== Macaca mulatta TGM2 (Protein-glutamine gamma-glutamyltransferase 2) ==

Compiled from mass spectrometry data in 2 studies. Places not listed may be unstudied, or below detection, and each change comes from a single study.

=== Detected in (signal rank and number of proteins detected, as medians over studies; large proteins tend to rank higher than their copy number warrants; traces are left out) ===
  lung	rank 27 of 6200 (1 study)
  femoral vein	rank 55 of 3300 (1 study)
  carotid artery	rank 100 of 4500 (1 study)
  spleen	rank 130 of 6400 (1 study)
  stomach	rank 140 of 6600 (1 study)
  femoral artery	rank 110 of 3500 (1 study)
  aortic arch	rank 130 of 4800 (1 study)
  cecum	rank 200 of 6500 (1 study)
  fallopian tube	rank 250 of 6400 (1 study)
  liver	rank 270 of 4900 (1 study)
  ileocecum	rank 300 of 5300 (1 study)
  pituitary gland	rank 380 of 7200 (1 study)
  duodenum	rank 340 of 5900 (1 study)
  ovary	rank 340 of 4400 (1 study)
  uterus	rank 360 of 4800 (1 study)
  heart	rank 320 of 3300 (1 study)
  adrenal gland	rank 540 of 7100 (1 study)
  thyroid gland	rank 470 of 5000 (1 study)
  thymus	rank 1000 of 6800 (1 study)
  kidney	rank 980 of 5900 (1 study)
  skeletal muscle	rank 670 of 2000 (1 study)
  facial skin	rank 1500 of 3400 (1 study)
  pancreas	rank 2200 of 5300 (1 study)
  skin of back	rank 2500 of 5300 (1 study)
  frontal pole	rank 3500 of 6000 (1 study)
  hypothalamus	rank 3700 of 6100 (1 study)
  hippocampus	rank 4000 of 5800 (1 study)
  supramarginal gyrus	rank 4200 of 6200 (1 study)

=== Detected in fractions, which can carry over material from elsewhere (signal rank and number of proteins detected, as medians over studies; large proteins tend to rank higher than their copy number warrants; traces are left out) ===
  amniotic fluid, depleted of abundant proteins	rank 180 of 1300 (1 study)

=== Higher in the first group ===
  gestation day 110 vs day 85 — albumin-depleted amniotic fluid from pregnant rhesus macaques — 1.8× (n=7)
  elderly (23-27 years) vs juvenile (3 years) — ovary of female rhesus macaques — 2.1× (n=4)